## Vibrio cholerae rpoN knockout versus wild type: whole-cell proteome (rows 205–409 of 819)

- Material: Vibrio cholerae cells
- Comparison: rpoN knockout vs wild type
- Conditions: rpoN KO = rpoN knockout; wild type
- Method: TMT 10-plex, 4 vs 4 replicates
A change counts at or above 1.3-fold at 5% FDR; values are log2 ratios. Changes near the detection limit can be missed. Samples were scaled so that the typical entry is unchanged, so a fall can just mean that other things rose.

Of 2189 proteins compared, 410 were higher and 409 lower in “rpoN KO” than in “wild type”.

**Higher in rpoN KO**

| Gene name | Accession | Description | Log2 fold change | Same direction in | q |
| --- | --- | --- | --- | --- | --- |
| VC_A0558 | Q9KM31 | Gamma-glutamyltranspeptidase, putative | +1.1 | 4/4 | 0.0001 |
| VC_2378 | Q9KPI9 | Uncharacterized protein | +1.1 | 4/4 | 2e-06 |
| VC_0734 | Q9KTZ6 | Malate synthase | +1.1 | 4/4 | 4e-07 |
| VC_A0638 | Q9KLV3 | Transporter, AcrB/D/F family | +1.1 | 4/4 | 0.0001 |
| VC_A1069 | Q9KKN3 | Methyl-accepting chemotaxis protein | +1.1 | 4/4 | 8e-06 |
| VC_A0628 | Q9KLW3 | SecA-related protein | +1.1 | 4/4 | 1e-05 |
| VC_A0720 | Q9KLM3 | Guanylate cyclase-related protein | +1.1 | 4/4 | 7e-06 |
| VC_1951 | Q9KQP7 | Cytochrome c-type protein | +1.1 | 4/4 | 0.0001 |
| VC_1089 | Q9KT16 | Periplasmic binding protein-related protein | +1.0 | 4/4 | 3e-08 |
| VC_A1086 | Q9KKL7 | Response regulator | +1.0 | 4/4 | 5e-08 |
| VC_A0584 | Q9KM05 | Glutathione S-transferase, putative | +1.0 | 4/4 | 2e-07 |
| VC_1031 | Q9KT74 | Inosine monophosphate dehydrogenase-related protein | +1.0 | 4/4 | 4e-07 |
| VC_1325 | Q9KSD3 | Autoinducer 2-binding periplasmic protein LuxP | +1.0 | 4/4 | 3e-08 |
| VC_A0415 | Q9KME5 | VOC domain-containing protein | +1.0 | 2/2 | 0.0001 |
| VC_1083 | Q9KT22 | CheC domain-containing protein | +1.0 | 4/4 | 2e-05 |
| VC_1082 | Q9KT23 | Response regulator | +1.0 | 4/4 | 3e-05 |
| VC_1674 | Q9KRG8 | Periplasmic linker protein, putative | +1.0 | 4/4 | 6e-08 |
| VC_1084 | Q9KT21 | Histidine kinase | +1.0 | 4/4 | 9e-06 |
| VC_A0646 | Q9KLU5 | PlsC domain-containing protein | +1.0 | 4/4 | 7e-05 |
| VC_1851 | Q9KQZ6 | Histidine kinase | +1.0 | 4/4 | 1e-05 |
| lpp | Q9KNA6 | Major outer membrane lipoprotein Lpp | +1.0 | 4/4 | 7e-07 |
| VC_A0951 | Q9KKZ9 | UPF0145 protein VC_A0951 | +1.0 | 2/2 | 0.001 |
| VC_2011 | Q9KQI7 | Outer membrane protein beta-barrel domain-containing protein | +1.0 | 4/4 | 3e-06 |
| VC_A0895 | Q9KL53 | Chemotactic transducer-related protein | +1.0 | 4/4 | 4e-06 |
| VC_2341 | Q9KPM6 | Long-chain-fatty-acid--CoA ligase, putative | +1.0 | 4/4 | 5e-07 |
| cheR2 | Q9KS61 | Chemotaxis protein methyltransferase 2 | +1.0 | 4/4 | 6e-07 |
| VC_A0211 | Q9KMV7 | Histidine kinase | +0.9 | 4/4 | 0.002 |
| glgC1 | Q9KRB5 | Glucose-1-phosphate adenylyltransferase 1 | +0.9 | 4/4 | 2e-07 |
| VC_1638 | Q9KRK2 | DNA-binding response regulator | +0.9 | 4/4 | 2e-06 |
| VC_0142 | Q9KVK1 | DUF4145 domain-containing protein | +0.9 | 4/4 | 8e-07 |
| VC_A0719 | Q9KLM4 | Histidine kinase | +0.9 | 4/4 | 5e-06 |
| VC_A0072 | Q9KN93 | Phosphate transport system permease protein PstA | +0.9 | 4/4 | 0.0007 |
| VC_A0965 | Q9KKY5 | GGDEF family protein | +0.9 | 4/4 | 6e-06 |
| proB | Q9KPT8 | Glutamate 5-kinase | +0.9 | 4/4 | 1e-06 |
| VC_A0178 | Q9KMY8 | FrnE protein | +0.9 | 4/4 | 3e-05 |
| VC_1264 | Q9KSJ2 | Iron-regulated protein A, putative | +0.9 | 4/4 | 0.0001 |
| VC_1641 | Q9KRJ9 | EAL domain-containing protein | +0.9 | 4/4 | 1e-05 |
| VC_0462 | Q9KUQ3 | Twitching motility protein PilT | +0.9 | 4/4 | 1e-07 |
| VC_A0557 | Q9KM32 | GGDEF family protein | +0.9 | 4/4 | 0.0001 |
| VC_1337 | Q9KSC1 | Citrate synthase | +0.9 | 4/4 | 6e-06 |
| VC_0979 | Q9KTC3 | Oxidoreductase, short-chain dehydrogenase/reductase family | +0.9 | 4/4 | 7e-05 |
| VC_1397 | Q9KS63 | Phosphorelay protein LuxU | +0.9 | 4/4 | 1e-06 |
| VC_A1093 | Q9KKL1 | Purine-binding chemotaxis protein CheW | +0.9 | 4/4 | 1e-05 |
| VC_0139 | Q9KVK4 | DPS family protein | +0.9 | 4/4 | 6e-06 |
| VC_1403 | Q9KS57 | Methyl-accepting chemotaxis protein | +0.9 | 4/4 | 5e-05 |
| cqsA | Q9KM65 | CAI-1 autoinducer synthase | +0.9 | 4/4 | 2e-06 |
| VC_1585 | Q9KRQ1 | Catalase | +0.9 | 4/4 | 0.0006 |
| VC_0097 | Q9KVP4 | Flagellar protein FliL | +0.9 | 4/4 | 2e-06 |
| VC_A0269 | Q9KMQ1 | Decarboxylase, group II | +0.9 | 4/4 | 5e-06 |
| VC_A0931 | Q9KL18 | 3'3'-cGAMP-specific phosphodiesterase 3 | +0.9 | 4/4 | 1e-05 |
| VC_0282 | Q9KV74 | Methyl-accepting chemotaxis protein | +0.9 | 4/4 | 4e-07 |
| VC_1402 | Q9KS58 | Purine-binding chemotaxis protein Chew, putative | +0.9 | 4/4 | 8e-06 |
| VC_A0510 | Q9KM78 | Nucleotide pyrophosphatase | +0.9 | 4/4 | 1e-05 |
| VC_A0658 | Q9KLT3 | Methyl-accepting chemotaxis protein | +0.9 | 4/4 | 1e-06 |
| VC_A0798 | Q9KLE8 | CbbY family protein | +0.9 | 4/4 | 4e-05 |
| VC_A0681 | Q9KLR1 | 3'3'-cGAMP-specific phosphodiesterase 1 | +0.9 | 4/4 | 1e-07 |
| VC_A0574 | Q9KM15 | N-acetyltransferase domain-containing protein | +0.9 | 4/4 | 3e-05 |
| VC_2657 | Q9KNS4 | Fumarate reductase iron-sulfur subunit | +0.9 | 4/4 | 1e-06 |
| VC_0942 | Q9KTG0 | Lipoprotein | +0.9 | 4/4 | 5e-06 |
| VC_1158 | Q9KSU8 | Uncharacterized protein | +0.9 | 4/4 | 5e-07 |
| VC_1889 | Q9KQV9 | Ribosomal-protein-serine acetyltransferase, putative | +0.9 | 2/2 | 0.0001 |
| VC_0811 | Q9KTS7 | NERD domain-containing protein | +0.9 | 4/4 | 2e-06 |
| VC_A0080 | Q9KN85 | GGDEF family protein | +0.9 | 4/4 | 2e-07 |
| VC_1967 | Q9KQN1 | Methyl-accepting chemotaxis protein | +0.9 | 4/4 | 9e-06 |
| VC_1652 | H9L4Q6 | Response regulator VieA | +0.9 | 4/4 | 4e-06 |
| cheD | Q9KKL4 | Probable chemoreceptor glutamine deamidase CheD | +0.8 | 4/4 | 0.0003 |
| VC_1353 | Q9KSA6 | GGDEF family protein | +0.8 | 4/4 | 5e-05 |
| VC_A0686 | Q9KLQ6 | Iron(III) ABC transporter, permease protein | +0.8 | 2/2 | 0.006 |
| VC_0463 | Q9KUQ2 | Twitching motility protein PilT | +0.8 | 4/4 | 1e-07 |
| VC_A0406 | Q9KMF4 | Outer membrane lipoprotein Blc | +0.8 | 4/4 | 2e-07 |
| VC_0194 | Q9KVF2 | Glutathione hydrolase proenzyme | +0.8 | 4/4 | 3e-06 |
| VC_A0328 | Q9K3D3 | Biphenyl-2,3-diol 1,2-dioxygenase III-related protein | +0.8 | 4/4 | 3e-05 |
| mtlA | Q9KKQ7 | PTS system mannitol-specific EIICBA component | +0.8 | 4/4 | 0.001 |
| prpB | Q9KSC2 | 2-methylisocitrate lyase | +0.8 | 4/4 | 2e-05 |
| VC_0072 | Q9KVR7 | Sensory box/GGDEF family protein | +0.8 | 4/4 | 2e-06 |
| VC_A0511 | Q9KM77 | Anaerobic ribonucleoside-triphosphate reductase | +0.8 | 4/4 | 9e-06 |
| VC_1298 | Q9KSF8 | Methyl-accepting chemotaxis protein | +0.8 | 4/4 | 5e-06 |
| glgB | Q9KNE8 | 1,4-alpha-glucan branching enzyme GlgB | +0.8 | 4/4 | 2e-06 |
| VC_2454 | Q9KPB9 | GGDEF family protein | +0.8 | 2/2 | 0.008 |
| VC_A1056 | Q9KKP6 | Methyl-accepting chemotaxis protein | +0.8 | 4/4 | 2e-06 |
| acyP | Q9KSA4 | Acylphosphatase | +0.8 | 4/4 | 0.0006 |
| fadB | Q9KNI1 | Fatty acid oxidation complex subunit alpha | +0.8 | 4/4 | 7e-06 |
| VC_2656 | Q9KNS5 | Fumarate reductase flavoprotein subunit | +0.8 | 4/4 | 8e-07 |
| VC_1997 | Q9KQK1 | Lipoprotein | +0.8 | 4/4 | 3e-05 |
| VC_0552 | Q9KUG9 | Quinone oxidoreductase | +0.8 | 4/4 | 2e-07 |
| VC_A0367 | Q9KMI3 | Uncharacterized protein | +0.8 | 4/4 | 3e-07 |
| VC_A0071 | Q9KN94 | Phosphate transport system permease protein | +0.8 | 4/4 | 5e-05 |
| VC_0392 | Q9KUW7 | Aminotransferase, class V | +0.8 | 4/4 | 6e-06 |
| VC_1897 | Q9KQV1 | Hit family protein | +0.8 | 4/4 | 3e-06 |
| VC_A1011 | Q9KKT9 | Glutaredoxin-related protein | +0.8 | 4/4 | 3e-05 |
| VC_A0901 | Q9KL47 | DSBA domain-containing protein | +0.8 | 4/4 | 0.004 |
| VC_1673 | Q9KRG9 | Transporter, AcrB/D/F family | +0.8 | 4/4 | 2e-06 |
| VC_A0428 | Q9K2K9 | Uncharacterized protein | +0.8 | 4/4 | 7e-06 |
| fruA | Q9KM72 | PTS system fructose-specific EIIB'BC component | +0.8 | 4/4 | 5e-06 |
| VC_1157 | Q9KSU9 | Response regulator | +0.8 | 4/4 | 2e-05 |
| VC_A0345 | Q9KMJ8 | DUF1349 domain-containing protein | +0.8 | 4/4 | 5e-05 |
| VC_0159 | Q9KVI6 | RNA-binding protein | +0.8 | 4/4 | 4e-05 |
| VC_2202 | Q9KQ05 | Chemotaxis protein CheV | +0.8 | 4/4 | 7e-06 |
| VC_2456 | Q9KPB7 | Porin domain-containing protein | +0.8 | 4/4 | 1e-06 |
| VC_A0806 | Q9KLE0 | DUF3024 domain-containing protein | +0.8 | 4/4 | 9e-05 |
| VC_1872 | Q9KQX5 | AAA_PrkA domain-containing protein | +0.8 | 4/4 | 1e-05 |
| VC_1895 | Q9KQV3 | Lipoprotein | +0.8 | 4/4 | 2e-06 |
| cheR3 | Q9KKL3 | Chemotaxis protein methyltransferase 3 | +0.7 | 4/4 | 0.003 |

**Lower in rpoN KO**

| Gene name | Accession | Protein name | Log2 fold change | Same direction in | q |
| --- | --- | --- | --- | --- | --- |
| VC_A0608 | Q9KLY3 | 5'-nucleotidase | -0.8 | 4/4 | 8e-05 |
| VC_0615 | Q9KUA8 | Endoglucanase-related protein | -0.8 | 4/4 | 0.0001 |
| VC_2681 | Q9KNQ0 | Malate oxidoreductase, putative | -0.8 | 4/4 | 6e-05 |
| bipA | Q9KNJ4 | 50S ribosomal subunit assembly factor BipA | -0.8 | 4/4 | 6e-08 |
| flaE | P0C6C7 | Flagellin E | -0.8 | 4/4 | 5e-05 |
| irgA | P0C6R0 | Iron-regulated outer membrane virulence protein | -0.8 | 4/4 | 9e-06 |
| VC_2484 | Q9KP89 | Long-chain-fatty-acid--CoA ligase, putative | -0.8 | 2/2 | 0.001 |
| trhO | Q9KSJ7 | tRNA uridine(34) hydroxylase | -0.8 | 4/4 | 7e-06 |
| VC_0945 | Q9KTF7 | UPF0250 protein VC_0945 | -0.8 | 4/4 | 1e-07 |
| gspK | Q9KUA9 | Glucosamine kinase GspK | -0.8 | 4/4 | 0.0001 |
| norM | Q9KRU4 | Multidrug resistance protein NorM | -0.8 | 2/2 | 0.0003 |
| VC_2068 | Q9KQD2 | Flagellar biosynthesis protein FlhF | -0.8 | 4/4 | 3e-06 |
| VC_1040 | Q9KT65 | Corrinoid adenosyltransferase | -0.8 | 4/4 | 2e-06 |
| VC_1890 | Q9KQV8 | NADH dehydrogenase | -0.8 | 4/4 | 7e-06 |
| rplR | Q9KP00 | Large ribosomal subunit protein uL18 | -0.8 | 4/4 | 3e-07 |
| thiI | Q9KTK8 | tRNA sulfurtransferase | -0.8 | 4/4 | 2e-06 |
| VC_0611 | Q9KUB2 | Phosphoglucomutase/phosphomannomutase, putative | -0.8 | 4/4 | 7e-06 |
| glmS | Q9KUM8 | Glutamine--fructose-6-phosphate aminotransferase [isomerizing] | -0.8 | 4/4 | 1e-07 |
| VC_2413 | Q9KPF5 | Acetyltransferase component of pyruvate dehydrogenase complex | -0.8 | 4/4 | 1e-07 |
| VC_0910 | Q9KTJ2 | PTS system, trehalose-specific IIBC component | -0.8 | 4/4 | 8e-06 |
| VC_2697 | Q9KNN4 | GGDEF family protein | -0.8 | 4/4 | 6e-06 |
| VC_1523 | Q9KRW1 | PBP_domain domain-containing protein | -0.8 | 4/4 | 1e-07 |
| rpsQ | Q9KNZ3 | Small ribosomal subunit protein uS17 | -0.8 | 4/4 | 2e-05 |
| miaB | Q9KTE0 | tRNA-2-methylthio-N(6)-dimethylallyladenosine synthase | -0.8 | 4/4 | 3e-07 |
| VC_A0661 | Q9KLT0 | Peptidyl-prolyl cis-trans isomerase | -0.7 | 4/4 | 0.002 |
| rplA | Q9KV33 | Large ribosomal subunit protein uL1 | -0.7 | 4/4 | 1e-06 |
| VC_1409 | Q9KS51 | Multidrug resistance protein, putative | -0.7 | 4/4 | 0.0004 |
| VC_0806 | Q9KTT2 | FAD-dependent protein C-terminal domain-containing protein | -0.7 | 4/4 | 5e-07 |
| VC_A0749 | Q9KLJ5 | Anaerobic glycerol-3-phosphate dehydrogenase, subunit C | -0.7 | 4/4 | 7e-06 |
| flgJ | Q9KQ15 | Peptidoglycan hydrolase FlgJ | -0.7 | 4/4 | 0.002 |
| rpsL | Q9KUZ9 | Small ribosomal subunit protein uS12 | -0.7 | 4/4 | 6e-06 |
| tdh | Q9KL62 | L-threonine 3-dehydrogenase | -0.7 | 4/4 | 2e-07 |
| rplT | P0A479 | Large ribosomal subunit protein bL20 | -0.7 | 4/4 | 3e-07 |
| ackA2 | Q9KMT5 | Acetate kinase 2 | -0.7 | 4/4 | 3e-06 |
| VC_2374 | Q9KPJ3 | Glutamate synthase, small subunit | -0.7 | 4/4 | 1e-06 |
| VC_0899 | Q9KTK3 | AMP nucleosidase | -0.7 | 4/4 | 3e-06 |
| kbl | Q9KL61 | 2-amino-3-ketobutyrate coenzyme A ligase | -0.7 | 4/4 | 1e-06 |
| VC_2037 | Q9KQG1 | Na+/H+ antiporter | -0.7 | 4/4 | 3e-05 |
| rsmG | Q9KNG5 | Ribosomal RNA small subunit methyltransferase G | -0.7 | 4/4 | 1e-05 |
| rpsH | Q9KNZ8 | Small ribosomal subunit protein uS8 | -0.7 | 4/4 | 5e-06 |
| fabH1 | Q9KQH5 | Beta-ketoacyl-[acyl-carrier-protein] synthase III 1 | -0.7 | 4/4 | 1e-06 |
| rplI | Q9KUY9 | Large ribosomal subunit protein bL9 | -0.7 | 4/4 | 2e-07 |
| fabG | Q9KQH7 | 3-oxoacyl-[acyl-carrier-protein] reductase FabG | -0.7 | 4/4 | 1e-06 |
| VC_2414 | Q9KPF4 | Pyruvate dehydrogenase E1 component | -0.7 | 4/4 | 2e-07 |
| VC_A1035 | Q9KKR6 | Glutathione peroxidase | -0.7 | 4/4 | 8e-05 |
| rplD | Q9KNY5 | Large ribosomal subunit protein uL4 | -0.7 | 4/4 | 5e-07 |
| VC_A1067 | Q9KKN5 | Aldehyde dehydrogenase | -0.7 | 4/4 | 0.003 |
| VC_0717 | Q9KU13 | Protease, putative | -0.7 | 4/4 | 2e-05 |
| rpmA | Q9KUS9 | Large ribosomal subunit protein bL27 | -0.7 | 4/4 | 1e-05 |
| lipA | Q9KTF9 | Lipoyl synthase | -0.7 | 4/4 | 3e-07 |
| guaA | Q9KTW2 | GMP synthase [glutamine-hydrolyzing] | -0.7 | 4/4 | 6e-06 |
| VC_2196 | Q9KQ11 | Flagellar basal-body rod protein FlgF | -0.7 | 4/4 | 0.0006 |
| rplL | Q9KV31 | Large ribosomal subunit protein bL12 | -0.7 | 4/4 | 1e-06 |
| rpsI | Q9KUF0 | Small ribosomal subunit protein uS9 | -0.7 | 4/4 | 3e-06 |
| rplN | Q9KNZ4 | Large ribosomal subunit protein uL14 | -0.7 | 4/4 | 5e-07 |
| VC_1025 | Q9KT80 | Molybdenum cofactor biosynthesis protein B | -0.7 | 4/4 | 4e-06 |
| rplJ | Q9KV32 | Large ribosomal subunit protein uL10 | -0.7 | 4/4 | 6e-06 |
| phhA | Q9KLB8 | Phenylalanine-4-hydroxylase | -0.7 | 4/4 | 2e-05 |
| VC_2415 | Q9KPF3 | Pyruvate dehydrogenase complex repressor | -0.7 | 4/4 | 7e-06 |
| rpsK | P66367 | Small ribosomal subunit protein uS11 | -0.7 | 4/4 | 7e-06 |
| VC_A0993 | Q9KKV7 | N-ethylmaleimide reductase | -0.7 | 4/4 | 5e-05 |
| hutX | Q9KL40 | Intracellular heme transport protein HutX | -0.7 | 4/4 | 8e-06 |
| VC_2026 | Q9KQH2 | Large ribosomal RNA subunit accumulation protein YceD | -0.7 | 4/4 | 0.0009 |
| VC_A1004 | Q9KKU6 | FAA_hydrolase domain-containing protein | -0.7 | 4/4 | 4e-05 |
| smg | Q9KVU0 | Protein Smg homolog | -0.7 | 4/4 | 0.002 |
| VC_0547 | Q9KUH4 | Aspartokinase | -0.7 | 4/4 | 0.003 |
| iscS | Q9KTY2 | Cysteine desulfurase IscS | -0.7 | 4/4 | 2e-06 |
| viuA | P0C6R1 | Ferric vibriobactin receptor ViuA | -0.7 | 4/4 | 5e-05 |
| rpmB | Q9KVC8 | Large ribosomal subunit protein bL28 | -0.7 | 4/4 | 1e-05 |
| def2 | Q9KN16 | Peptide deformylase 2 | -0.7 | 4/4 | 1e-05 |
| rplV | Q9KNY9 | Large ribosomal subunit protein uL22 | -0.7 | 4/4 | 5e-06 |
| menF | Q9KQM2 | Isochorismate synthase MenF | -0.7 | 4/4 | 0.03 |
| VC_A0006 | Q9KNF8 | Probable transcriptional regulatory protein VC_A0006 | -0.7 | 4/4 | 8e-07 |
| rpsU | P66532 | Small ribosomal subunit protein bS21 | -0.6 | 4/4 | 3e-06 |
| VC_A0242 | Q9KMS8 | Hexulose-6-phosphate synthase SgbH, putative | -0.6 | 4/4 | 3e-05 |
| VC_A0230 | Q9KMT9 | Iron(III) ABC transporter, ATP-binding protein | -0.6 | 4/4 | 0.003 |
| rplY | Q9KRK0 | Large ribosomal subunit protein bL25 | -0.6 | 4/4 | 4e-05 |
| VC_A0960 | Q9KKZ0 | GGDEF family protein | -0.6 | 4/4 | 1e-05 |
| VC_0486 | Q9KUM9 | Transcriptional regulator, DeoR family | -0.6 | 4/4 | 2e-05 |
| VC_2515 | Q9KP61 | BolA/YrbA family protein | -0.6 | 4/4 | 1e-06 |
| VC_A0627 | Q9KLW4 | rRNA methylase, putative | -0.6 | 4/4 | 5e-05 |
| guaC | Q9KMW9 | GMP reductase | -0.6 | 4/4 | 2e-06 |
| VC_1300 | Q9KSF6 | L-serine dehydratase | -0.6 | 4/4 | 4e-06 |
| accD | Q9KTA3 | Acetyl-coenzyme A carboxylase carboxyl transferase subunit beta | -0.6 | 4/4 | 9e-07 |
| VC_2223 | Q9KPY9 | Pseudouridine synthase | -0.6 | 4/4 | 5e-06 |
| rplC | Q9KNY4 | Large ribosomal subunit protein uL3 | -0.6 | 4/4 | 5e-07 |
| nspC | Q9KRL4 | Carboxynorspermidine/carboxyspermidine decarboxylase | -0.6 | 4/4 | 1e-06 |
| speA | Q9KLD1 | Biosynthetic arginine decarboxylase | -0.6 | 4/4 | 8e-06 |
| VC_0389 | Q9KUX0 | Na+/H+ antiporter, putative | -0.6 | 2/2 | 0.002 |
| fis | P64127 | DNA-binding protein Fis | -0.6 | 4/4 | 0.0004 |
| murI | Q9KVI7 | Glutamate racemase | -0.6 | 4/4 | 0.0002 |
| VC_1983 | Q9KQL5 | Peptidase, putative | -0.6 | 4/4 | 0.0003 |
| purD | Q9KV81 | Phosphoribosylamine--glycine ligase | -0.6 | 4/4 | 2e-06 |
| accA | Q9KPW8 | Acetyl-coenzyme A carboxylase carboxyl transferase subunit alpha | -0.6 | 4/4 | 2e-06 |
| uup | Q9KRZ7 | ATP-binding protein Uup | -0.6 | 4/4 | 4e-07 |
| dctP | Q9KQR9 | C4-dicarboxylate-binding periplasmic protein DctP | -0.6 | 4/4 | 0.0002 |
| rplQ | Q9KP09 | Large ribosomal subunit protein bL17 | -0.6 | 4/4 | 6e-06 |
| VC_0122 | Q9KVL9 | Adenylate cyclase | -0.6 | 4/4 | 0.0002 |
| rplP | Q9KNZ1 | Large ribosomal subunit protein uL16 | -0.6 | 4/4 | 3e-05 |
| VC_1690 | Q9KRF2 | Alpha-1,6-galactosidase, putative | -0.6 | 4/4 | 0.0001 |
| VC_A0768 | Q9KLH6 | ATP-dependent RNA helicase, DEAD box family | -0.6 | 4/4 | 1e-05 |
| purT | Q9KSM8 | Formate-dependent phosphoribosylglycinamide formyltransferase | -0.6 | 4/4 | 1e-06 |